# Rnf185 (E3 ubiquitin-protein ligase RNF185), Mus musculus

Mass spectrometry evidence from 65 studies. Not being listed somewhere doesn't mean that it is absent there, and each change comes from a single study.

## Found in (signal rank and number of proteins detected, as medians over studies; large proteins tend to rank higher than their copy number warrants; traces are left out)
MII oocytes [no. 920 of 5200 (2 studies, 470 to 1400)]
late 2-cell embryo [no. 1100 of 5200 (2 studies, 380 to 1800)]
late 1-cell embryo [no. 1100 of 5200 (2 studies, 310 to 2000)]
blastocyst [no. 1800 of 5200 (2 studies, 1400 to 2200)]
C2C12 myotubes [no. 1800 of 3600 (1 study)]
skeletal muscle [no. 2500 of 6500 (3 studies, 1700 to 4300)]
hepatocytes [no. 2600 of 7100 (2 studies, 1700 to 3500)]
intestine [no. 2900 of 7600 (3 studies, 2400 to 5000)]
kidney tubules [no. 2600 of 6100 (2 studies, 2400 to 2900)]
pancreas [no. 3000 of 7400 (2 studies, 2500 to 3400)]
liver [no. 3000 of 6400 (20 studies, middle half 2700 to 3600)]
Paneth cells (Mus musculus with Salmonella enterica) [no. 2600 of 4600 (1 study)]
spinal cord stem cell cultures [no. 3400 of 7700 (1 study)]
epididymal white adipose tissue [no. 3400 of 6700 (2 studies, 2800 to 3900)]
Paneth cells [no. 2800 of 4600 (1 study)]
liver sinusoidal endothelial cells [no. 3500 of 6500 (1 study)]
brown adipose tissue [no. 3400 of 6000 (2 studies, 3000 to 3700)]
intestinal epithelial cells [no. 3800 of 7300 (1 study)]
pancreatic cancer cells [no. 3800 of 7100 (1 study)]
gonadal white adipocytes [no. 4000 of 7600 (1 study)]
skin fibroblasts [no. 3400 of 5400 (1 study)]
colon epithelial cells [no. 3700 of 5800 (2 studies, 3000 to 4400)]
hematopoietic progenitor cells [no. 4000 of 6600 (1 study)]
kidney [no. 4400 of 7700 (4 studies, 3500 to 5100)]
testis [no. 4300 of 7200 (1 study)]
brain [no. 4600 of 8300 (3 studies, 3700 to 6700)]
stomach [no. 4600 of 8000 (2 studies, 4400 to 4800)]
embryonic stem cells [no. 4600 of 7500 (2 studies, 4000 to 5200)]
cortical neurons [no. 4700 of 7700 (2 studies, 3800 to 5600)]
lung [no. 4700 of 6800 (2 studies, 3900 to 5500)]
BV-2 cells [no. 5100 of 8100 (1 study)]
kidney glomerulus [no. 5400 of 8800 (1 study)]
T cells [no. 5000 of 7400 (1 study)]
embryonic fibroblasts [no. 5600 of 9000 (1 study)]
subcutaneous adipose tissue [no. 5900 of 8700 (1 study)]
visceral adipose tissue [no. 6000 of 8700 (1 study)]
colon [no. 6300 of 9400 (2 studies, 5800 to 6800)]

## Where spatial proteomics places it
endoplasmic reticulum and golgi apparatus [E14TG2a cells]

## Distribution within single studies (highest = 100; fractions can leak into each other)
late 1-cell embryo 100, 4-cell embryo 81, late 2-cell embryo 72, MII oocytes 72, down to blastocyst 23

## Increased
anti-CD40 (40 h) vs naive — B cells purified from lymph nodes of adult C57BL/6 mice — 1.6-fold (n=3)
anti-IgM + IL-4 (40 h) vs naive — B cells purified from lymph nodes of adult C57BL/6 mice — 3.2-fold (n=3)
Compound 27 Elovl1 inhibitor (7 days) vs vehicle — membrane fraction of bone marrow cells from INR leukemic mice co-cultured with bone marrow endothelial cells — 1.5-fold (n=3)
CD3/CD28 activation for 24 h vs non-stimulated, empty vector — primary CD4+ T cells from mice transduced with an empty vector — 1.6-fold (n=4)
CD3/CD28 activation for 48 h vs non-stimulated, empty vector — primary CD4+ T cells from mice transduced with an empty vector — 2.3-fold (n=4)
untreated culture for 12 h vs 0 h — cultured early preimplantation embryos of mice — 2.2-fold (n=2)
heterozygous Chchd10 mutant knock-in vs wild type — heart tissue of mice — 1.4-fold (n=4)
hepatocyte Tsc1 knockout with RagA GTP vs wild type — livers of adult female mice after 24 h fasting — 1.4-fold (n=4)
HCC recurrence vs no recurrence — distant normal liver tissue of mice with hepatocellular carcinoma — 1.8-fold (n=7)

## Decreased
8-cell embryo vs 4-cell embryo — mouse oocytes and preimplantation embryos — 1.9-fold (n=3)
TLR9 ligand added vs none, in Rock1 knockout B cells stimulated with anti-IgM and anti-CD40 — splenic CD23+ B cells from mice, purified and stimulated in vitro — 1.4-fold (n=4)
DSS colitis day 10 vs healthy — decellularized extracellular matrix of colon from mice — 2.7-fold (n=5)
DSS colitis day 80 vs healthy — decellularized extracellular matrix of colon from mice — 3-fold (n=5)
cycloheximide (12 h) vs untreated (12 h) — cultured early preimplantation embryos of mice — 2.4-fold (n=2)

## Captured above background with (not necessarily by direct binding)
APEX2-CDK3 proximity labeling vs control AAV — biotin-phenol proximity-labeled streptavidin pull-downs from AAV-infected primary mouse cortical neurons — 4.9-fold (n=3)

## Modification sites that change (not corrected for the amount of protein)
T106 phosphorylation (Q91YT2): HBSS starvation (1 h) vs fed DMEM, in ULK1-re-expressing cells — ULK1/ULK2 double knockout mouse embryonic fibroblasts — 1.9-fold higher (n=5)